**Caenorhabditis elegans msd-2 – MSP domain-containing protein**

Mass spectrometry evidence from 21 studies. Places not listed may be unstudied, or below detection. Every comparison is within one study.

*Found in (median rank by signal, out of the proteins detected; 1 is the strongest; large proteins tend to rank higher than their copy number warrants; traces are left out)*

- adult worm | #210 of 2100 (1 study)
- whole organism | #520 of 4100 (4 studies, 340 to 680)
- whole body | #540 of 3300 (6 studies, 210 to 1100)
- whole animal | #1200 of 4700 (4 studies, 1000 to 3500)
- embryo | #1200 of 1900 (1 study)
- young adult | #2000 of 4900 (3 studies, 270 to 3400)

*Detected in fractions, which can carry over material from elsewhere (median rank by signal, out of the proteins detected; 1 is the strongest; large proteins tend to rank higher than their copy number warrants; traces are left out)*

- whole-animal lysate, soluble fraction | #910 of 4000 (1 study)

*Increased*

- single whole adult Caenorhabditis elegans worms | adult day 10 vs adult day 5 | 3.2x (n=10)
- whole adult C. elegans worms | daf-2(e1370) vs wild type, both at day 15 of adulthood | 2x (n=4)
- whole adult Caenorhabditis elegans worms fed E. coli HT115 | tif-1A RNAi vs control RNAi at adult day 12 | quantified only in tif-1A day 12 (n=5)
- whole 4-day-old adult Caenorhabditis elegans EG1285 unc-47p::GFP GABAergic reporter worms | 200 µg/mL silica nanoparticles vs water mock control | 2x (n=6)

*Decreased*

- single whole adult Caenorhabditis elegans worms | adult day 5 vs adult day 1 | 3.2x (n=11)
- insoluble protein aggregates from Caenorhabditis elegans | day 6 vs day 0, wild type | quantified only in wt D0 (n=3)
- whole Caenorhabditis elegans worms | ufd-3 mutant vs wild type | 1.7x (n=3)
- whole adult C. elegans worms | day 15 vs day 1 of adulthood, wild type | 2.6x (n=4)
- whole adult Caenorhabditis elegans worms fed E. coli HT115 | adult day 12 vs adult day 2, both control RNAi | quantified only in control day 2 (n=5)